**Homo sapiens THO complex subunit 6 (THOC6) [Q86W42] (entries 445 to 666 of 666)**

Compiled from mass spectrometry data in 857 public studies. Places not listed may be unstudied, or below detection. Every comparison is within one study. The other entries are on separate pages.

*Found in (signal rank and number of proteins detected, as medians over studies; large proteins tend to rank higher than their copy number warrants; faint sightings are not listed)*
• glioma stem cells  #3900 of 8500 (2 studies, 3400 to 4500)
• colorectal adenoma  #3000 of 5200 (2 studies, 3000 to 3100)
• colon organoids  #3700 of 7500 (1 study)
• SNU-423 cells  #3400 of 6600 (1 study)
• kidney tubulointerstitium  #3500 of 6800 (1 study)
• RPTEC/TERT1 cells  #2700 of 4000 (1 study)
• HFFF-TERT fibroblasts  #3500 of 6900 (2 studies, 2200 to 4800)
• SEM cells  #3800 of 8100 (1 study)
• pancreatic islets  #3200 of 5800 (2 studies, 2600 to 3800)
• stem cell-derived cerebral organoids  #3200 of 5600 (1 study)
• enteroids  #3400 of 6300 (1 study)
• PNT1A cells  #3100 of 5300 (1 study)
• pancreatic stroma  #3100 of 5300 (1 study)
• exocrine pancreas  #3300 of 5800 (2 studies, 2300 to 4300)
• intestinal organoid monolayers (Homo sapiens with microbial community)  #3400 of 6300 (1 study)
• monocyte-derived mature dendritic cells (Homo sapiens with Human alphaherpesvirus 2)  #2700 of 3800 (1 study)
• iPSC-derived cardioids  #2900 of 4600 (1 study)
• HPNE cells  #3100 of 4900 (1 study)
• HFFF-TERT fibroblasts (Homo sapiens with Vaccinia virus)  #3600 of 6900 (2 studies, 2400 to 4900)
• umbilical vein endothelial cells  #3300 of 5900 (3 studies, 2400 to 3400)
• OKF6/TERT1 cells  #2800 of 4100 (1 study)
• intermediate monocytes  #2800 of 4100 (1 study)
• SNU-C5 cells  #3900 of 8000 (1 study)
• bone marrow mesenchymal stem cells  #3700 of 7100 (1 study)
• HFFF2 cells  #3600 of 6700 (1 study)
• iPSC-derived astrocytes (Homo sapiens with JC polyomavirus)  #3900 of 7600 (1 study)
• N/TERT keratinocytes  #3100 of 4700 (1 study)
• DAOY cells  #3400 of 5900 (2 studies, 2800 to 4100)
• Capan-2 cells  #3100 of 4900 (1 study)
• intestinal epithelial cell monolayers  #3300 of 5500 (1 study)
• SK-N-SH cells (Homo sapiens with Severe acute respiratory syndrome coronavirus 2)  #3100 of 4600 (1 study)
• BLM cells  #4000 of 7700 (1 study)
• KM12L4a cells  #3400 of 5600 (1 study)
• KM12C cells  #3700 of 6800 (1 study)
• iPSC-derived myoblasts  #3400 of 5700 (1 study)
• breast  #3700 of 6600 (2 studies, 3500 to 3800)
• A-498 cells  #3900 of 7400 (1 study)
• pelvis  #3400 of 5400 (1 study)
• exocrine pancreas parenchyma  #3500 of 5900 (1 study)
• hepatic stellate cells  #3700 of 6400 (1 study)
• pancreatic tumor  #4200 of 8200 (2 studies, 3300 to 5100)
• midbrain organoids  #3700 of 6300 (1 study)
• valve interstitial cells  #4000 of 7600 (1 study)
• MRC-5 cells  #3600 of 5900 (1 study)
• liver  #3500 of 5600 (3 studies, 3200 to 4500)
• HaCaT cells (Homo sapiens with Human alphaherpesvirus 1)  #3800 of 6600 (1 study)
• osteoblasts  #4000 of 7100 (1 study)
• AMO-1 cells  #3400 of 5300 (1 study)
• KMS-34 cells  #3200 of 4700 (1 study)
• kidney tubular epithelial cells  #4600 of 9200 (1 study)
• placenta barrier model  #4000 of 7000 (1 study)
• colorectal tumor  #4300 of 8000 (2 studies, 3700 to 4800)
• HFFF-TERT fibroblasts (Homo sapiens with Human betaherpesvirus 5)  #4000 of 7000 (2 studies, 3300 to 4800)
• A549-ACE2 cells (Homo sapiens with Severe acute respiratory syndrome coronavirus 2)  #3600 of 5700 (3 studies, 3300 to 4000)
• A549-ACE2 cells (Homo sapiens with Severe acute respiratory syndrome-related coronavirus)  #3600 of 5700 (1 study)
• WM239A cells  #4100 of 7200 (1 study)
• vertebra  #3600 of 5700 (1 study)
• NIH:OVCAR-3 cells  #3400 of 4900 (1 study)
• cholangiocytes  #4200 of 7500 (1 study)
• medulloblastoma tumor  #4500 of 8300 (1 study)
• pancreatic neuroendocrine neoplasm  #4200 of 7000 (1 study)
• A549-ACE2 cells  #3800 of 5700 (3 studies, 3200 to 4000)
• pericytes  #4100 of 6500 (1 study)
• fibroblasts  #4300 of 7300 (3 studies, 1700 to 4600)
• fibroblasts (Homo sapiens with Human betaherpesvirus 5)  #4200 of 6900 (1 study)
• astrocytes  #3900 of 5600 (1 study)
• fibroblasts (Homo sapiens with Murine respirovirus)  #4400 of 7300 (1 study)
• astrocytes (Homo sapiens with Human immunodeficiency virus 1 with Severe acute respiratory syndrome coronavirus 2)  #3900 of 5600 (1 study)
• liver sinusoidal endothelial cells  #4400 of 6800 (1 study)
• synovial membrane  #4500 of 7000 (1 study)
• pericytes (Homo sapiens with Human immunodeficiency virus 1 with Severe acute respiratory syndrome coronavirus 2)  #4400 of 6500 (1 study)
• embryoid bodies  #4700 of 7200 (1 study)
• pericytes (Homo sapiens with Severe acute respiratory syndrome coronavirus 2)  #4500 of 6500 (1 study)
• renal proximal tubular epithelial cells (Homo sapiens with BK polyomavirus)  #4800 of 7500 (1 study)
• renal proximal tubular epithelial cells  #4900 of 7500 (1 study)
• thoracic aorta  #4700 of 6800 (1 study)
• LNCaP AI cells  #4700 of 6700 (1 study)
• urothelial cells  #5000 of 7500 (1 study)
• MEL202 R625G-DEG cells  #5100 of 7900 (1 study)
• urothelial cells (Homo sapiens with BK polyomavirus)  #5100 of 7500 (1 study)

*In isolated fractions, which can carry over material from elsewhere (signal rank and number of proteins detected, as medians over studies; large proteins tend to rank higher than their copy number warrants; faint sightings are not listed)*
• HEK293 cells, nucleoplasm  #260 of 4000 (1 study)
• HEK293 cells, chromatin  #420 of 4500 (1 study)
• REH cells, nucleus  #250 of 1400 (1 study)
• HEK293 cells, Sarkosyl-soluble fraction  #460 of 3300 (1 study)
• naive pluripotent stem cells, chromatin  #700 of 5600 (1 study)
• foreskin fibroblasts, nucleus  #620 of 4500 (1 study)
• Jurkat cells, nucleus  #440 of 1900 (1 study)
• HAP1 cells, nucleus  #490 of 2400 (1 study)
• HEK293 cells, nucleus  #360 of 1200 (1 study)
• HEK293F cells, nucleus  #760 of 5100 (1 study)
• KBM-7 cells, chromatin  #630 of 3200 (1 study)
• MIA PaCa-2 cells, membranes  #580 of 2300 (1 study)
• HCT116 cells, nucleus  #650 of 2500 (2 studies, 650 to 660)
• RPE1 cells, chromatin  #890 of 4600 (1 study)
• IMR-90 cells, insoluble fraction  #1200 of 7300 (1 study)
• U2OS cells, chromatin  #840 of 3600 (2 studies, 740 to 950)
• Jurkat cells, extracellular vesicles  #900 of 3600 (1 study)
• P493-6 cells, membranes  #810 of 2700 (1 study)
• MDA-MB-231 cells, nucleus  #1200 of 4600 (1 study)
• engineered vascular tissue, ECM-enriched extract (guanidine)  #2000 of 7800 (1 study)

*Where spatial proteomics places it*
• nucleus  U2OS cells, NCI-H1568 cells, NCI-H727 cells, Flp-In 293 cells, HEK293 cells, SGBS preadipocytes, THP-1 cells, iNeurons, CFBE41o- cells
• high-density nucleosol, including ribosome  HCC827 cells, MCF7 cells, U251 cells

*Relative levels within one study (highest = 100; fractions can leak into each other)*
• bone cancer cell lines 100, autonomic ganglia cancer cell lines 80, esophagus cancer cell lines 76, haematopoietic and lymphoid cancer cell lines 74, down to pleura cancer cell lines 41
• Kupffer cells 100, hepatic stellate cells 34, hepatocytes 20, liver sinusoidal endothelial cells 18
• RKO cells 100, induced pluripotent stem cells 62, HT-29 cells 53
• PLB-985 cells 100, HL-60 cells 94, HEL92.1.7 cells 84, ME-1 cells 83, down to MM6 cells 42
• A375 cells 100, RPMI-7951 cells 98, G-361 cells 87, SK-MEL-3 cells 70, down to SK-MEL-1 cells 48
• 2102Ep cells 100, embryonic stem cells 73, foreskin fibroblasts 32
• induced pluripotent stem cells 100, iPSC-derived endothelial cells 34, HUVEC 23
• RPE1 cells 100, HEK293T cells 78, U2OS cells 67, HCT116 cells 48
• HuH-1 cells 100, HLF cells 70, HLE cells 69, HepG2 cells 68, down to SNU-182 cells 28
• Jurkat cells 100, K562 cells 91, A431 cells 66, LPS141 cells 65, down to BLM cells 21
• MIA PaCa-2 cells 100, PANC-1 cells 87, HPAC cells 59, AsPC-1 cells 59, down to SW1990 cells 31
• HuH-1 cells 100, HLF cells 70, HLE cells 69, HepG2 cells 67, down to SNU-182 cells 28
• fractions of neural stem cells: nucleus 100, cytosol 39, whole 32
• fractions of MDA-MB-231 cells: small extracellular vesicles 100, large extracellular vesicles 25, motile vesicles 25, blebbisomes 25

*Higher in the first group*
• human acute myeloid leukaemia cells | TGS1 knockdown vs control shRNA | 1.7-fold (n=3)
• human BT-549 breast cancer cells vs human MCF-10A breast epithelial cells | BT-549 triple-negative breast cancer cells vs non-tumorigenic MCF-10A cells | 2.5-fold (n=9)
• cultured human cells | FBL knockdown vs scrambled control, 96 h | 1.3-fold (n=3)
• human HCT116 colorectal cancer cells | BRG1 knockout after 8 months vs early time point | 1.5-fold (n=2)
• crude chromatin fraction of human HEK293 cells | heat shock vs control | 1.5-fold (n=3)
• crude chromatin fraction of human HEK293 cells | heat shock followed by recovery vs control | 1.5-fold (n=3)
• human HEK293T cells | MG132 vs DMSO in cysteine-free medium | 2-fold (n=4)
• day-12 induced neurons derived from human H9 embryonic stem cells | FAM134A/B/C, TEX264 and CCPG1 quintuple knockout vs wild type | 1.4-fold (n=3)
• day-12 induced neurons derived from human H9 embryonic stem cells | CCPG1 loss added to FAM134A/B/C and TEX264 quadruple knockout (quintuple vs quadruple knockout) | 1.3-fold (n=3)
• day-12 induced neurons derived from human H9 embryonic stem cells | ATG12 knockout vs wild type | 1.6-fold (n=3)
• human induced pluripotent stem cells 201B7 vs human dermal fibroblasts HDF1388 in culture | iPSC 201B7 vs parental dermal fibroblasts | 2.5-fold (n=3)
• human NGN3-inducible iPSC-derived neurons (NGN3m line) differentiated in culture | day 5 vs day 3 of doxycycline-induced NGN3 differentiation | 1.7-fold (n=3)
• liver tissue from patients with hepatocellular carcinoma | hepatocellular carcinoma tumor vs adjacent non-tumor tissue | 3.6-fold (n=124)
• primary human myotubes differentiated in culture from skeletal muscle myoblasts in serum-free medium | day 10 vs day 1 of differentiation, without IGF1 | 1.7-fold (n=4)
• formalin-fixed paraffin-embedded pancreas tissue from people | acinar cell carcinoma vs normal | 2.5-fold (n=9)
• formalin-fixed paraffin-embedded pancreas tissue from people | pancreatoblastoma vs normal | 4.3-fold (n=9)
• formalin-fixed paraffin-embedded pancreas tissue from people | pancreatic ductal adenocarcinoma vs normal | 2.1-fold (n=9)
• formalin-fixed paraffin-embedded pancreas tissue from people | pancreatoblastoma vs acinar cell carcinoma | 1.6-fold (n=10)
• in vitro differentiated human SGBS adipocytes | rosiglitazone vs DMSO (8 days) | 1.6-fold (n=3)
• in vitro differentiated human SGBS adipocytes | 10 µM TBBPA vs DMSO (8 days) | 1.7-fold (n=4)
• PMA-differentiated human THP-1 macrophages | MVA infection (12 h) vs mock-infected (12 h) | 1.4-fold (n=2)
• PMA-differentiated human THP-1 macrophages | MVA infection with cytosine arabinoside (12 h) vs mock-infected (12 h) | 1.4-fold (n=2)

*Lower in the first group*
• human A375 melanoma cells | gemcitabine (20 nM, 24 h) vs untreated | 1.5-fold (n=3)
• 10-week cortical organoids differentiated from human induced pluripotent stem cells vs human induced pluripotent stem cells (UCLiOO017-A-1 line) | cortical organoids (IDMA medium) vs undifferentiated iPSCs | 1.7-fold (n=3)
• 10-week cortical organoids differentiated from human induced pluripotent stem cells vs human induced pluripotent stem cells (UCLiOO017-A-1 line) | cortical organoids (BrainPhys medium) vs undifferentiated iPSCs | 2.8-fold (n=3)
• human HCT116 colorectal cancer cells | CSC-enriched spheroids in serum-free 3D culture vs adherent parental cells in serum-containing medium | quantified only in parental adherent (n=3)
• human induced pluripotent stem cells undergoing hepatogenic differentiation | day 12 of HC3X differentiation vs day 0 undifferentiated | 1.5-fold (n=4)
• hepatic progenitor cells (day 9 of differentiation) derived from human embryonic stem cells | HNF4A SUMO consensus motif mutant (K365R, D367A) vs wild type, at day 9 | 1.5-fold (n=4)
• immature hepatocytes (day 16 of differentiation) derived from human embryonic stem cells | HNF4A DNA-binding domain deletion vs wild type, at day 16 | 1.6-fold (n=4)
• human imBMEP-A immortalized bone marrow erythroid progenitor cells | day 7 vs day 0 of differentiation | 2.4-fold (n=8)
• human hiPSC-derived Ngn2-induced neurons vs human hiPSCs | Ngn2-induced neurons (18 days) vs hiPSCs | 2-fold (n=2)
• H9 human embryonic stem cells differentiating into induced neurons by NGN2 induction | day 1 vs day 0 of neuronal differentiation | 1.7-fold (n=2)
• H9 human embryonic stem cells differentiating into induced neurons by NGN2 induction | day 2 vs day 0 of neuronal differentiation | 1.5-fold (n=2)
• H9 human embryonic stem cells differentiating into induced neurons by NGN2 induction | day 4 vs day 0 of neuronal differentiation | 1.8-fold (n=2)
• H9 human embryonic stem cells differentiating into induced neurons by NGN2 induction | day 6 vs day 0 of neuronal differentiation | 1.6-fold (n=2); this study has 3 more such comparisons
• human iPSC-derived NGN2-induced glial-free excitatory neurons (igNeurons) differentiated from iPSCs | 9 days of differentiation vs undifferentiated iPSCs | 2.7-fold (n=3)
• human iPSC-derived NGN2-induced glial-free excitatory neurons (igNeurons) differentiated from iPSCs | day 40 neurons vs undifferentiated iPSCs | 3.7-fold (n=3)
• human iPSC-derived cells carrying doxycycline-inducible NGN2, cultured feeder-free | day 7 of neuronal induction vs undifferentiated iPSCs | 1.8-fold (n=3)
• human iPSC-derived cells carrying doxycycline-inducible NGN2, cultured feeder-free | day 14 of neuronal induction vs undifferentiated iPSCs | 1.7-fold (n=3)
• human iPSC-derived cardiomyocytes | day 60 vs day 5 of maturation, cTnC D65A mutant | 2.6-fold (n=3)
• human iPSC-derived endothelial cells vs human induced pluripotent stem cells | iPSC-derived endothelial cells (day 21) vs undifferentiated iPSCs | 2.5-fold (n=3)
• human KOLF2.1J iPSCs differentiated into neurons in culture | day 10 of neuronal differentiation vs undifferentiated iPSCs | 1.8-fold (n=5)
• human KOLF2.1J iPSCs differentiated into neurons in culture | day 14 of neuronal differentiation vs undifferentiated iPSCs | 2-fold (n=5)
• human KOLF2.1J iPSCs differentiated into neurons in culture | day 21 of neuronal differentiation vs undifferentiated iPSCs | 2.2-fold (n=5)
• human KOLF2.1J iPSCs differentiated into neurons in culture | day 28 of neuronal differentiation vs undifferentiated iPSCs | 4.1-fold (n=5)
• monocyte-derived myeloid cells from healthy human blood donors vs monocytes from healthy human blood donors | M2 macrophages vs monocytes | 1.9-fold (n=3)
• human MDA-MB-231 breast cancer cells | palbociclib (7 days) vs DMSO, in serum-containing medium | 1.7-fold (n=2)
• human MDA-MB-231 breast cancer cells | palbociclib (7 days) vs DMSO, serum-free medium for the last 24 h | 1.5-fold (n=3)
• serum-free culture medium of human MDA-MB-231 breast cancer cells | palbociclib (7 days) vs DMSO | 1.6-fold (n=3)
• human MDA-MB-231 triple-negative breast cancer cells | radioresistant vs parental (radiosensitive) | 1.7-fold (n=3)
• human MIA PaCa-2 pancreatic cancer cells | hydroxychloroquine vs water control | 1.7-fold (n=3)
• human MO3.13 oligodendroglial cell line | PMA vs untreated | 1.9-fold (n=3)
• human OV231 ovarian cancer cells | wheldone (1 µM, 24 h) vs DMSO | 1.7-fold (n=3)
• human OVCAR3 ovarian cancer cells | wheldone (1 µM, 24 h) vs DMSO | 1.6-fold (n=3)
• human PC3 prostate cancer cells vs human RWPE-1 benign prostate epithelial cells | PC3 prostate cancer cells vs benign RWPE-1 cells, both in MEM | 1.5-fold (n=3)
• human ReNcell neural stem cells differentiated into neurons | day 8 vs day 0 of neuronal induction, 2D culture | 1.7-fold (n=2)
• human ReNcell neural stem cells differentiated into neurons | day 18 vs day 0 of neuronal induction, 2D culture | 1.7-fold (n=2)
• human RPE1 cells arrested in G1 with palbociclib | palbociclib alone (enlarged) vs palbociclib plus Torin1 for 6 days | 1.3-fold (n=3)
• human RPE1 cells arrested in G1 with palbociclib | enlarged cells vs contact-inhibited cells, both in palbociclib for 6 days | 1.3-fold (n=3)
• in vitro differentiated human SGBS adipocytes | 10 µM TBBPA vs DMSO (4 days) | 1.7-fold (n=4)
• human SH-SY5Y neuroblastoma cells | differentiated vs undifferentiated, wild type | 1.7-fold (n=3)
• human SKOV3-IP1 ovarian cancer cells | 500 nM decitabine vs untreated | 1.6-fold (n=3)
• human UM-Chor1 chordoma cells expressing Cas9 | TBXT-inhibiting DARPin D4 vs control DARPin E3_5, both with non-targeting sgRNA | 1.7-fold (n=3)
• human UM-Chor1 chordoma cells expressing Cas9 | TBXT-inhibiting DARPin D4 vs control DARPin E3_5, both with IGFBP3 knockout | 1.8-fold (n=3)
• human WI-38 fibroblast cells | aging vs control | 1.9-fold

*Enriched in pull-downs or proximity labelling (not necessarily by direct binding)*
• streptavidin pull-downs of biotinylated proteins from human AD-293 cells transiently expressing BirA* fusions, grown with biotin | BirA*-TLK2 pull-down vs BirA* alone | 2.9-fold (n=9)
• tagged-bait pull-downs from human Flp-In T-REx 293 cells | ADAR1 p110 wild-type bait vs GFP control bait, no interferon | 12-fold (n=3)
• tagged-bait pull-downs from human Flp-In T-REx 293 cells | ADAR1 p150 wild-type bait vs GFP control bait, no interferon | 6.6-fold (n=2)
• tagged-bait pull-downs from human Flp-In T-REx 293 cells | ADAR1 p110 wild-type bait vs GFP control bait, interferon treated | 19-fold (n=3)
• tagged-bait pull-downs from human Flp-In T-REx 293 cells | ADAR1 p150 wild-type bait vs GFP control bait, interferon treated | 7.3-fold (n=3)
• streptavidin pull-downs of biotinylated nuclear proteins from human HCT116 cells | RBM42-APEX2 pull-down vs parental control without APEX2, untreated | quantified only in RBM42-APEX2 untreated (n=3)
• streptavidin pull-downs of biotinylated nuclear proteins from human HCT116 cells | RBM42-APEX2 pull-down vs parental control without APEX2, both etoposide-treated | quantified only in RBM42-APEX2 etoposide (n=3)
• anti-IGF2BP3 or control IgG immunoprecipitates from human HCT116 cells | anti-IGF2BP3 pull-down vs control IgG, DMSO vehicle | 19-fold (n=3)
• anti-IGF2BP3 or control IgG immunoprecipitates from human HCT116 cells | anti-IGF2BP3 pull-down vs control IgG, tunicamycin | 19-fold (n=3)
• streptavidin pull-downs from human HEK293 cells | BirA*Flag-tLT330 pull-down vs BirA*Flag alone | 2.7-fold (n=3)
• streptavidin pull-downs from human HEK293 cells | tLT330-BirA*Flag pull-down vs BirA*Flag alone | 3.1-fold (n=3)
• streptavidin pull-downs from human HEK293T cells expressing miniTurbo | G4PID pull-down vs miniTurbo alone | 24-fold (n=3)
• anti-FLAG pull-downs from human HEK293T cells | Flag-YTHDC1 pull-down vs empty vector pull-down | 8.8-fold (n=3)
• anti-GFP pull-downs from human Hep3B hepatocellular carcinoma cells | NS1 T585E-GFP pull-down vs GFP alone | 100-fold (n=4)
• human Group 3 medulloblastoma cells | NDP52 IP vs control IP, both irradiated | quantified only in NDP52 IP irradiated (n=3)
• anti-FLAG pull-downs from human RCC4 cells | Flag-VHL pull-down vs control pull-down | 3.1-fold (n=3)
• pull-downs from nuclear and chromatin lysates of human THP-1 cells | CDK11 pull-down vs rabbit IgG, DMSO-treated cells | quantified only in CDK11 DMSO (n=3)
• pull-downs from nuclear and chromatin lysates of human THP-1 cells | CDK11 pull-down vs rabbit IgG, OTS964-treated cells | quantified only in CDK11 OTS964 (n=3)
• BioID proximity-labelled proteins from human T-REx HEK293 cells | NS5 BioID vs negative control | 9.6-fold (n=4)
• streptavidin pull-downs of biotinylated proteins from human U-2 OS cells expressing TurboID-RPA2-mCherry-Cry2 vs streptavidin pull-downs of biotinylated proteins from human U-2 OS cells expressing TurboID-mCherry-Cry2 | TurboID-RPA2 dark vs TurboID-mCherry-Cry2 control | 2.1-fold (n=6, technical repeats)
• immunoprecipitates from human U2OS cells | MCL1 pull-down vs control IgG, in control siRNA cells | 15-fold (n=3)
• immunoprecipitates from human U2OS cells | MCL1 pull-down vs control IgG, in HUWE1 siRNA cells | 21-fold (n=3)
• RIME chromatin pull-downs from human VCaP cells | SUMO2/3 pull-down vs IgG control pull-down, vehicle-treated | 12-fold (n=3)

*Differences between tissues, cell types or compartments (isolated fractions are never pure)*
• Homo sapiens | embryonal carcinoma cells vs foreskin fibroblasts | 3.4-fold higher (n=3)
• Homo sapiens | blood outgrowth endothelial cells vs umbilical vein endothelial cells, both untreated | 1.7-fold lower (n=3)
• Homo sapiens CD4+ T cells | nucleus vs cytosol, resting cells | 7.9-fold higher (n=3)
• cortical brain tissue of healthy adult humans | isolated cerebral vessels vs bulk cortical tissue | 8.7-fold higher (n=4)
• Homo sapiens cultured cells | nucleus vs cytoplasm in mock-infected cells | 56-fold higher (n=4)
• conditioned medium of human DiFi colorectal cancer cells | supermeres vs extracellular vesicle pellet, 2D culture | quantified only in EV pellet 2D (n=3)
• Homo sapiens | foreskin fibroblasts vs H9 embryonic stem cells | 1.7-fold lower (n=3)
• Homo sapiens | foreskin fibroblasts vs HS980 embryonic stem cells | 1.4-fold lower (n=3)
• Homo sapiens foreskin fibroblasts | nuclear vs cytoplasmic fraction, mock-infected | 44-fold higher (n=3)
• Homo sapiens HEK293F cells | nuclear fraction vs cytoplasmic fraction | 10-fold higher (n=4)
• Homo sapiens | HUVECs vs iPSCs | 3.3-fold lower (n=3)
• Homo sapiens iPSC-derived cortical neurons | neurites vs somata, wild-type ZNF804A | 2.3-fold lower (n=5)
• sorted cells of the IDH1-mutant astrocytoma-derived line LGG275 after growth factor withdrawal | CD44-negative GLAST-negative oligodendrocyte-like cells vs CD44-positive GLAST-positive astrocyte-like cells | 1.7-fold higher (n=3)
• extracellular vesicles from human MDA-MB-231 breast cancer cells | MoVes vs small EVs | 3.9-fold lower (n=3)
• human neural stem cells | nucleus vs whole cell input | 3.1-fold higher (n=4)
• human neural stem cells | nucleus vs cytosol | 2.6-fold higher (n=4)
• Homo sapiens | RKO cells vs iPSCs | 1.6-fold higher (n=3)
• Homo sapiens | SCC-25 cells vs HSC-6 cells | 2.5-fold lower (n=3)